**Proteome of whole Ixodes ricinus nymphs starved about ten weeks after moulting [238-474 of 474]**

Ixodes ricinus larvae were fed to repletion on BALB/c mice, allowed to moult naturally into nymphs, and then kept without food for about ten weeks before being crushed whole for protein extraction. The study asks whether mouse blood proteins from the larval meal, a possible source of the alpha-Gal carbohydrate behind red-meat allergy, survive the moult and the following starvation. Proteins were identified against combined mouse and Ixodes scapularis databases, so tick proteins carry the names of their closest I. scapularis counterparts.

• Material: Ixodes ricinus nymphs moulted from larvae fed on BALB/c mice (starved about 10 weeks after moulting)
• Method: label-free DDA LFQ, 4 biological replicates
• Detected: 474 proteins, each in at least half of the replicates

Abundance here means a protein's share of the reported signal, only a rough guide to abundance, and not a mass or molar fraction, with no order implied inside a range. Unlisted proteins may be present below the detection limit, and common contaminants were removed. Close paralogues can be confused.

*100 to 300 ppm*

| Gene name | Accession | Protein name | Organism |
| --- | --- | --- | --- |
| 8023494 | B7P252 | Anhydro-N-acetylmuramic acid kinase, putative | Ixodes ricinus |
| 8024633 | B7P4U1 | Protein disulfide-isomerase | Ixodes ricinus |
| 8024783 | B7P573 | Mitochondrial-processing peptidase subunit beta | Ixodes ricinus |
| 8027209 | B7PB02 | NIF3-like protein 1 | Ixodes ricinus |
| 8030073 | B7PJY6 | Flavonol reductase/cinnamoyl-CoA reductase, putative | Ixodes ricinus |
| 8032009 | B7PVL7 | WD-repeat protein, putative | Ixodes ricinus |
| 8036375 | B7Q5Y1 | Calcyphosine/tpp, putative | Ixodes ricinus |
| 8039284 | B7QCR0 | PDZ and LIM domain-containing protein | Ixodes ricinus |
| 8040545 | B7QFN6 | Proliferating cell nuclear antigen | Ixodes ricinus |
| 8042390 | B7QJZ7 | ATP synthase subunit gamma, mitochondrial | Ixodes ricinus |
| 8043709 | B7QN17 | Thioredoxin-dependent peroxide reductase | Ixodes ricinus |
| 8044000 | B7QNN7 | Heat shock HSP20 protein, putative | Ixodes ricinus |
| 8053161 | B7PQC5 | 60S acidic ribosomal protein LP1 | Ixodes ricinus |
| 8053400 | B7PMY6 | Actin depolymerizing factor, putative | Ixodes ricinus |
| B7QEB4 | B7QEB4 | Phospholipase B-like | Ixodes ricinus |
| Hba | P01942 | Hemoglobin subunit alpha | Mus musculus |
| IscW_ISCW002001 | B7P8T2 | Estradiol 17-beta-dehydrogenase, putative | Ixodes ricinus |
| IscW_ISCW002026 | B7PAY0 | Myosin regulatory light chain, putative | Ixodes ricinus |
| IscW_ISCW002386 | B7PCL2 | Calcium-dependent cysteine protease, putative | Ixodes ricinus |
| IscW_ISCW002623 | B7PDP6 | Acetyl-CoA acetyltransferase, putative | Ixodes ricinus |
| IscW_ISCW002863 | B7P7P2 | Medium-chain acyl-CoA dehydrogenase, putative | Ixodes ricinus |
| IscW_ISCW003476 | B7PKA3 | PDZ domain-containing protein, putative | Ixodes ricinus |
| IscW_ISCW003494 | B7PEB4 | Cathepsin C | Ixodes ricinus |
| IscW_ISCW004513 | B7PJE8 | Beta-glucuronidase (GusB), putative | Ixodes ricinus |
| IscW_ISCW005475 | B7PLE6 | Endophilin-A | Ixodes ricinus |
| IscW_ISCW006112 | B7PQ52 | Glycogenin-1, putative | Ixodes ricinus |
| IscW_ISCW007116 | B7PTR3 | Limbic system-associated membrane protein, putative | Ixodes ricinus |
| IscW_ISCW007691 | B7PU74 | Gamma-cystathionase | Ixodes ricinus |
| IscW_ISCW009885 | B7PY82 | Hydroxyacylglutathione hydrolase, putative | Ixodes ricinus |
| IscW_ISCW011438 | B7Q6Y7 | RNA-binding protein musashi, putative | Ixodes ricinus |
| IscW_ISCW011548 | B7Q760 | UV excision repair protein RAD23 | Ixodes ricinus |
| IscW_ISCW012107 | B7QEB2 | Phospholipase B-like | Ixodes ricinus |
| IscW_ISCW012664 | B7QG90 | Kynurenine aminotransferase, putative | Ixodes ricinus |
| IscW_ISCW013475 | B7QBE5 | Lipophorin receptor, putative | Ixodes ricinus |
| IscW_ISCW014000 | B7QJT3 | Uncharacterized protein | Ixodes ricinus |
| IscW_ISCW014255 | B7QH50 | Sarcoplasmic calciumbinding protein 1, putative | Ixodes ricinus |
| IscW_ISCW014530 | B7QID8 | Glutamate decarboxylase, putative | Ixodes ricinus |
| IscW_ISCW014730 | B7QIC3 | Gamma-interferon inducible lysosomal thiol reductase, putative | Ixodes ricinus |
| IscW_ISCW015784 | B7P5K8 | Branched-chain-amino-acid transaminase | Ixodes ricinus |
| IscW_ISCW016117 | B7P2S4 | Acetyl-CoA acetyltransferase, putative | Ixodes ricinus |
| IscW_ISCW016918 | B7P858 | Low-density lipoprotein receptor, putative | Ixodes ricinus |
| IscW_ISCW018188 | B7PDZ7 | Alpha-galactosidase | Ixodes ricinus |
| IscW_ISCW020189 | B7PZG8 | Aldehyde dehydrogenase (NAD(+)) | Ixodes ricinus |
| IscW_ISCW020587 | B7Q2V4 | Glycine N-methyltransferase | Ixodes ricinus |
| IscW_ISCW020666 | B7Q2Q7 | Protein-tyrosine-phosphatase | Ixodes ricinus |
| IscW_ISCW021350 | B7Q573 | DNA replication factor/protein phosphatase inhibitor SET/SPR-2, putative | Ixodes ricinus |
| IscW_ISCW021585 | B7Q5G8 | Spectrin beta chain | Ixodes ricinus |
| IscW_ISCW022710 | B7QDZ3 | Lysosomal alpha-glucosidase, putative | Ixodes ricinus |
| IscW_ISCW023296 | B7QIT3 | Lowdensity lipoprotein receptor domain class A domain-containing protein | Ixodes ricinus |
| IscW_ISCW024249 | B7PFA2 | Is6, putative | Ixodes ricinus |
| IscW_ISCW024387 | B7PN89 | Serpin-2 precursor, putative | Ixodes ricinus |
| Tctp | Q4PLZ3 | Translationally-controlled tumor protein homolog | Ixodes ricinus |
| Uba52/Rps27a/Ubb/… | P62984 | Ubiquitin-ribosomal protein eL40 fusion protein | Mus musculus |

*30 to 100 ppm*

| Gene name | Accession | Protein | Matched species |
| --- | --- | --- | --- |
| 8023353 | B7P172 | BolA-like protein 2 | Ixodes ricinus |
| 8023502 | B7P258 | Actin, putative | Ixodes ricinus |
| 8023768 | B7P2T1 | Secreted salivary gland peptide, putative | Ixodes ricinus |
| 8023891 | B7P335 | Short-chain alcohol dehydrogenase, putative | Ixodes ricinus |
| 8024888 | B7P5F5 | Peptidylprolyl isomerase | Ixodes ricinus |
| 8025113 | B7P5Y6 | Glutathione reductase | Ixodes ricinus |
| 8025471 | B7P6T5 | Butyryl-CoA dehydrogenase | Ixodes ricinus |
| 8025952 | B7P807 | Palmitoyl-protein hydrolase 1 | Ixodes ricinus |
| 8028503 | B7PDZ5 | Alpha-galactosidase | Ixodes ricinus |
| 8029791 | B7PJB6 | Elongation factor 1-beta | Ixodes ricinus |
| 8031120 | B7PTG7 | Abc transporter | Ixodes ricinus |
| 8032365 | B7PWF4 | SHSP domain-containing protein | Ixodes ricinus |
| 8032946 | B7PXU7 | D-dopachrome tautomerase, putative | Ixodes ricinus |
| 8034180 | B7Q0R0 | Phosphoglycerate mutase (2,3-diphosphoglycerate-independent) | Ixodes ricinus |
| 8034482 | B7Q1G1 | Methylmalonyl-CoA mutase | Ixodes ricinus |
| 8035706 | B7Q4B4 | m7GpppX diphosphatase | Ixodes ricinus |
| 8036643 | B7Q6K2 | Uncharacterized protein | Ixodes ricinus |
| 8037143 | B7Q7R0 | Mannose-6-phosphate isomerase | Ixodes ricinus |
| 8037173 | B7Q7T6 | Leucine-rich transmembrane protein, putative | Ixodes ricinus |
| 8037231 | B7Q7X5 | Laminin alpha-4 chain, putative | Ixodes ricinus |
| 8038790 | B7QBK7 | Alpha-L-fucosidase | Ixodes ricinus |
| 8040283 | B7QF15 | Inosine-uridine preferring nucleoside hydrolase, putative | Ixodes ricinus |
| 8040320 | B7QF43 | Deoxyhypusine synthase, putative | Ixodes ricinus |
| 8041324 | B7QHH0 | Carboxylic ester hydrolase | Ixodes ricinus |
| 8041520 | B7QHX2 | Salivary lipid interacting protein, putative | Ixodes ricinus |
| 8041721 | B7QIE6 | Secreted protein, putative | Ixodes ricinus |
| 8043087 | B7QLK0 | RNA binding motif-containing protein, putative | Ixodes ricinus |
| 8050439 | B7PEV0 | Chaperonin subunit, putative | Ixodes ricinus |
| 8050914 | B7PMJ9 | Quinone oxidoreductase, putative | Ixodes ricinus |
| 8051659 | B7PEN4 | Heat shock protein, putative | Ixodes ricinus |
| 8051968 | B7PG85 | Glutathione S-transferase, putative | Ixodes ricinus |
| 8052012 | B7PFR2 | Secreted salivary gland peptide, putative | Ixodes ricinus |
| 8052219 | B7PQK0 | Peptidyl-prolyl cis-trans isomerase | Ixodes ricinus |
| 8052432 | B7PLI8 | Secreted protein, putative | Ixodes ricinus |
| 8052477 | B7PLM3 | PITH domain-containing protein | Ixodes ricinus |
| 8052626 | B7PQ07 | H(Beta)58 protein, putative | Ixodes ricinus |
| 8052632 | B7PQ14 | Niemann-Pick type C1 domain-containing protein, putative | Ixodes ricinus |
| 8052633 | B7PQ15 | Niemann-Pick type C1 domain-containing protein, putative | Ixodes ricinus |
| 8052939 | B7PKG2 | Fasciclin domain-containing protein, putative | Ixodes ricinus |
| 8053043 | B7PKS5 | Small ubiquitin-related modifier | Ixodes ricinus |
| 8053155 | B7PQB9 | U6 snRNA-associated Sm-like protein LSm8 | Ixodes ricinus |
| Aco1 | P28271 | Cytoplasmic aconitate hydratase | Mus musculus |
| B7QNN8 | B7QNN8 | Heat shock protein, putative | Ixodes ricinus |
| ISCW009002 | B7PY76 | Ribosome biogenesis protein WDR12 homolog | Ixodes ricinus |
| IscW_ISCW000192 | B7P2N7 | Uncharacterized protein | Ixodes ricinus |
| IscW_ISCW000210 | B7P6T6 | PDZ domain protein | Ixodes ricinus |
| IscW_ISCW000339 | B7P2Q4 | Lamin, putative | Ixodes ricinus |
| IscW_ISCW000555 | B7P620 | Succinate dehydrogenase (quinone) | Ixodes ricinus |
| IscW_ISCW000621 | B7P1C8 | Protein hu-li tai shao, putative | Ixodes ricinus |
| IscW_ISCW000865 | B7P2K4 | EF hand domain-containing protein, putative | Ixodes ricinus |
| IscW_ISCW001016 | B7P526 | Reductase, putative | Ixodes ricinus |
| IscW_ISCW001447 | B7P294 | Uncharacterized protein | Ixodes ricinus |
| IscW_ISCW001850 | B7P839 | DEK domain-containing protein, putative | Ixodes ricinus |
| IscW_ISCW001851 | B7P840 | Uncharacterized protein | Ixodes ricinus |
| IscW_ISCW002084 | B7PC65 | Immunoglobulin iset domain-containing protein | Ixodes ricinus |
| IscW_ISCW002430 | B7PDF3 | FKBP-type peptidyl-prolyl cis-trans isomerase, putative | Ixodes ricinus |
| IscW_ISCW002538 | B7P9E4 | Sodium/potassium-transporting ATPase subunit alpha | Ixodes ricinus |
| IscW_ISCW003477 | B7PKA4 | PDZ domain-containing protein, putative | Ixodes ricinus |
| IscW_ISCW003575 | B7PE22 | Beta-N-acetylhexosaminidase | Ixodes ricinus |
| IscW_ISCW003939 | B7PIV5 | Glutathione S-transferase, putative | Ixodes ricinus |
| IscW_ISCW004208 | B7PE53 | Beta-hexosaminidase | Ixodes ricinus |
| IscW_ISCW005088 | B7PH24 | Serine protease inhibitor, putative | Ixodes ricinus |
| IscW_ISCW005131 | B7PIA8 | Adenosine deaminase, putative | Ixodes ricinus |
| IscW_ISCW005779 | B7PNL8 | Cysteine proteinase, putative | Ixodes ricinus |
| IscW_ISCW005781 | B7PPB5 | Neurexin IV, putative | Ixodes ricinus |
| IscW_ISCW006099 | B7PQH8 | Tripeptidyl-peptidase 2 | Ixodes ricinus |
| IscW_ISCW006509 | B7PLR3 | Filamin-C, putative | Ixodes ricinus |
| IscW_ISCW006547 | B7PP06 | Neuromusculin, putative | Ixodes ricinus |
| IscW_ISCW007008 | B7PT25 | Midgut cysteine proteinase, putative | Ixodes ricinus |
| IscW_ISCW007629 | B7PWL9 | Secreted protein, putative | Ixodes ricinus |
| IscW_ISCW008553 | B7Q1V4 | Galectin | Ixodes ricinus |
| IscW_ISCW008643 | B7PZM2 | Dcapl, putative | Ixodes ricinus |
| IscW_ISCW008740 | B7Q2Y4 | Cytochrome C, putative | Ixodes ricinus |
| IscW_ISCW009028 | B7Q377 | Uncharacterized protein | Ixodes ricinus |
| IscW_ISCW009462 | B7Q3L2 | Short chain type dehydrogenase, putative | Ixodes ricinus |
| IscW_ISCW009481 | B7Q1A5 | Chitin-binding type-2 domain-containing protein | Ixodes ricinus |
| IscW_ISCW009510 | B7PYZ6 | Eukaryotic translation initiation factor 3 subunit D | Ixodes ricinus |
| IscW_ISCW009586 | B7Q3I2 | Citrate synthase | Ixodes ricinus |
| IscW_ISCW009899 | B7Q0A4 | Paxillin | Ixodes ricinus |
| IscW_ISCW009943 | B7Q1H6 | Laminin gamma-1 chain, putative | Ixodes ricinus |
| IscW_ISCW010239 | B7Q301 | SRCR domain-containing protein | Ixodes ricinus |
| IscW_ISCW010532 | B7Q8W6 | Alkyl hydroperoxide reductase, thiol specific antioxidant, putative | Ixodes ricinus |
| IscW_ISCW010793 | B7Q8V5 | Glutaryl-CoA dehydrogenase, putative | Ixodes ricinus |
| IscW_ISCW010862 | B7Q7G8 | Uncharacterized protein | Ixodes ricinus |
| IscW_ISCW011368 | B7Q5H6 | Beta-ureidopropionase, putative | Ixodes ricinus |
| IscW_ISCW011662 | B7Q5F3 | Uncharacterized protein | Ixodes ricinus |
| IscW_ISCW011874 | B7QCU3 | Abhydrolase domain-containing protein 14B, putative | Ixodes ricinus |
| IscW_ISCW012010 | B7QAW3 | Electron transfer flavoprotein subunit beta | Ixodes ricinus |
| IscW_ISCW012071 | B7QBK8 | Alpha-L-fucosidase | Ixodes ricinus |
| IscW_ISCW012474 | B7QCC7 | 2-hydroxyphytanoyl-CoA lyase, putative | Ixodes ricinus |
| IscW_ISCW013027 | B7QE79 | Vesicle coat complex COPII, subunit SFB3, putative | Ixodes ricinus |
| IscW_ISCW013185 | B7QBB2 | Aspartyl protease, putative | Ixodes ricinus |
| IscW_ISCW013248 | B7QFD1 | 2-hydroxyphytanoyl-CoA lyase, putative | Ixodes ricinus |
| IscW_ISCW014575 | B7QIG3 | Electron transfer flavoprotein, alpha subunit, putative | Ixodes ricinus |
| IscW_ISCW014791 | B7QLU2 | Carbonyl reductase (NADPH) | Ixodes ricinus |
| IscW_ISCW015780 | B7P5B1 | MUC5AC protein, putative | Ixodes ricinus |
| IscW_ISCW016310 | B7P5Q5 | Cuticle protein, putative | Ixodes ricinus |
| IscW_ISCW016907 | B7PC93 | Calmodulin, putative | Ixodes ricinus |
| IscW_ISCW017124 | B7P819 | Catalase, putative | Ixodes ricinus |
| IscW_ISCW017192 | B7P8Q5 | Hsp70, putative | Ixodes ricinus |
| IscW_ISCW017252 | B7PD11 | Reticulocalbin, putative | Ixodes ricinus |
| IscW_ISCW017262 | B7PBH4 | Acyl-coenzyme A oxidase | Ixodes ricinus |
| IscW_ISCW017327 | B7P9Z3 | Formylglycinamide ribonucleotide amidotransferase | Ixodes ricinus |
| IscW_ISCW017361 | B7PD38 | 40S ribosomal protein S12 | Ixodes ricinus |
| IscW_ISCW017703 | B7PIM5 | CNDP dipeptidase, putative | Ixodes ricinus |
| IscW_ISCW017748 | B7PEN0 | tRNA selenocysteine 1-associated protein 1 | Ixodes ricinus |
| IscW_ISCW017767 | B7PGA9 | Neurofilament medium polypeptide, putative | Ixodes ricinus |
| IscW_ISCW017892 | B7PIZ1 | Rab GDP dissociation inhibitor | Ixodes ricinus |
| IscW_ISCW018066 | B7PHX9 | Archease domain-containing protein | Ixodes ricinus |
| IscW_ISCW018771 | B7PNU5 | Glutamine synthetase | Ixodes ricinus |
| IscW_ISCW019087 | B7PM19 | Carboxypeptidase m, putative | Ixodes ricinus |
| IscW_ISCW019226 | B7PQQ8 | Selenium-binding protein, putative | Ixodes ricinus |
| IscW_ISCW019227 | B7PQQ9 | Selenium-binding protein, putative | Ixodes ricinus |
| IscW_ISCW019380 | B7PX39 | Ca2+ sensor, putative | Ixodes ricinus |
| IscW_ISCW019749 | B7PU84 | LIM zinc-binding domain-containing protein | Ixodes ricinus |
| IscW_ISCW020054 | B7Q1Z8 | Neuronal cell adhesion molecule, putative | Ixodes ricinus |
| IscW_ISCW020300 | B7Q350 | Niemann-Pick type C1 domain-containing protein, putative | Ixodes ricinus |
| IscW_ISCW020499 | B7Q266 | Prohormone convertase, putative | Ixodes ricinus |
| IscW_ISCW021452 | B7Q5X7 | Vinculin | Ixodes ricinus |
| IscW_ISCW021704 | B7Q402 | Hemelipoglyco-carrier protein | Ixodes ricinus |
| IscW_ISCW021705 | B7Q403 | Hemelipoglyco-carrier protein | Ixodes ricinus |
| IscW_ISCW021850 | B7Q5J7 | Thioredoxin domain-containing protein | Ixodes ricinus |
| IscW_ISCW021897 | B7QFI5 | Cell adhesion molecule, putative | Ixodes ricinus |
| IscW_ISCW022276 | B7QEF7 | Gb2-cadherin, putative | Ixodes ricinus |
| IscW_ISCW022359 | B7QF78 | Senescence marker protein-30, putative | Ixodes ricinus |
| IscW_ISCW022391 | B7QGI3 | Uncharacterized protein | Ixodes ricinus |
| IscW_ISCW022517 | B7QG63 | Glutathione peroxidase | Ixodes ricinus |
| IscW_ISCW022607 | B7QDA8 | Aldehyde dehydrogenase, putative | Ixodes ricinus |
| IscW_ISCW022619 | B7Q9Z7 | Glycine rich secreted cement protein, putative | Ixodes ricinus |
| IscW_ISCW023080 | B7QLZ2 | Calcineurin-like phosphoesterase domain-containing protein 1 | Ixodes ricinus |
| IscW_ISCW023148 | B7QHT2 | Profilin | Ixodes ricinus |
| IscW_ISCW023228 | B7QGS6 | CHH (PO-type) variant 1, putative | Ixodes ricinus |
| IscW_ISCW023355 | B7QL57 | Adenylate cyclase-associated protein, putative | Ixodes ricinus |
| IscW_ISCW023370 | B7QHY8 | Thiamin pyrophosphokinase, putative | Ixodes ricinus |
| IscW_ISCW023576 | B7QH66 | Crystallin, alpha B, putative | Ixodes ricinus |
| IscW_ISCW023619 | B7QL32 | Secreted salivary gland peptide, putative | Ixodes ricinus |
| IscW_ISCW023622 | B7QL33 | Serpin-4 precursor, putative | Ixodes ricinus |
| IscW_ISCW023694 | B7QLF1 | Muscle m-line assembly protein unc-89 | Ixodes ricinus |
| IscW_ISCW024210 | B7PEX5 | CXXC motif containing zinc binding protein | Ixodes ricinus |
| IscW_ISCW024586 | B7Q2B6 | Secreted salivary gland peptide, putative | Ixodes ricinus |
| IscW_ISCW024817 | B7QAX4 | Calponin, putative | Ixodes ricinus |
| Ppp2ca/Ppp2cb | P63330 | Serine/threonine-protein phosphatase 2A catalytic subunit alpha isoform | Mus musculus |
| RpS21 | Q4PM64 | Small ribosomal subunit protein eS21 | Ixodes ricinus |
| Serpina3k | P07759 | Serine protease inhibitor A3K | Mus musculus |
| Ywhag/Ywhab/Ywhaz | P61982 | 14-3-3 protein gamma | Mus musculus |

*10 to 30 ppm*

| Gene name | Accession | Description | Matched species |
| --- | --- | --- | --- |
| 8023165 | B7P0S3 | Adenylosuccinate lyase | Ixodes ricinus |
| 8024240 | B7P3X5 | Ribosomal protein | Ixodes ricinus |
| 8024809 | B7P592 | Amidophosphoribosyltransferase | Ixodes ricinus |
| 8025869 | B7P7U3 | Chloride channel, putative | Ixodes ricinus |
| 8027051 | B7PAM5 | Peptidyl-prolyl cis-trans isomerase | Ixodes ricinus |
| 8028100 | B7PD10 | Carbon-nitrogen hydrolase, putative | Ixodes ricinus |
| 8051027 | B7PFJ2 | Isocitrate dehydrogenase | Ixodes ricinus |
| Aco2 | Q99KI0 | Aconitate hydratase, mitochondrial | Mus musculus |
| B7QI08 | B7QI08 | NADH-ubiquinone dehydrogenase, putative | Ixodes ricinus |
| Eef1a1/Eef1a2 | P10126 | Elongation factor 1-alpha 1 | Mus musculus |
| IscW_ISCW000200 | B7P6S7 | Adenylate kinase isoenzyme, putative | Ixodes ricinus |
| IscW_ISCW001092 | B7P6X5 | Aminomethyltransferase | Ixodes ricinus |
| IscW_ISCW001507 | B7P2C8 | glycerophosphocholine cholinephosphodiesterase | Ixodes ricinus |
| IscW_ISCW002559 | B7PB59 | V -type Na-ATPase, putative | Ixodes ricinus |
| IscW_ISCW003823 | B7PJ08 | Aspartic protease, putative | Ixodes ricinus |
| IscW_ISCW004523 | B7PG84 | Glutathione S-transferase, putative | Ixodes ricinus |
| IscW_ISCW004529 | B7PH05 | Apolipophorin, putative | Ixodes ricinus |
| IscW_ISCW005254 | B7PLJ6 | Glycerol-3-phosphate dehydrogenase | Ixodes ricinus |
| IscW_ISCW006167 | B7PQ94 | Trypsin, putative | Ixodes ricinus |
| IscW_ISCW006566 | B7PPR8 | Peptidylprolyl isomerase | Ixodes ricinus |
| IscW_ISCW006862 | B7PP36 | Peroxinectin, putative | Ixodes ricinus |
| IscW_ISCW007199 | B7PVR6 | Villin, putative | Ixodes ricinus |
| IscW_ISCW009225 | B7PXU2 | P-type Ca(2+) transporter | Ixodes ricinus |
| IscW_ISCW009689 | B7Q0N5 | Heat shock protein 70 (HSP70)-interacting protein, putative | Ixodes ricinus |
| IscW_ISCW010024 | B7Q2S0 | Fibronectin type III domaincontaining protein | Ixodes ricinus |
| IscW_ISCW010101 | B7Q1Y2 | 6-phosphogluconate dehydrogenase, decarboxylating | Ixodes ricinus |
| IscW_ISCW011487 | B7Q7X6 | LAM_G_DOMAIN domain-containing protein | Ixodes ricinus |
| IscW_ISCW012572 | B7QBX8 | Vitellogenin receptor, putative | Ixodes ricinus |
| IscW_ISCW014613 | B7QIQ7 | Aldehyde dehydrogenase, putative | Ixodes ricinus |
| IscW_ISCW015967 | B7P3M8 | D-3-phosphoglycerate dehydrogenase | Ixodes ricinus |
| IscW_ISCW018424 | B7PPI2 | Ran-binding protein, putative | Ixodes ricinus |
| IscW_ISCW018873 | B7PNZ4 | Short-chain alcohol dehydrogenase, putative | Ixodes ricinus |
| IscW_ISCW019306 | B7PSJ6 | Glutathione S-transferase, putative | Ixodes ricinus |
| IscW_ISCW023475 | B7QJZ5 | Heat shock protein, putative | Ixodes ricinus |
| Rab1a | P62821 | Ras-related protein Rab-1A | Mus musculus |

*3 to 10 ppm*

| Gene name | Protein id | Name |
| --- | --- | --- |
| 8023108 | B7P0M7 | Multifunctional fusion protein |
| IscW_ISCW000393 | B7P4E1 | Glutamate dehydrogenase (NAD(P)(+)) |
| IscW_ISCW005124 | B7PFM3 | Aminopeptidase, putative |
| IscW_ISCW012423 | B7QGE2 | Hemelipoglyco-carrier protein |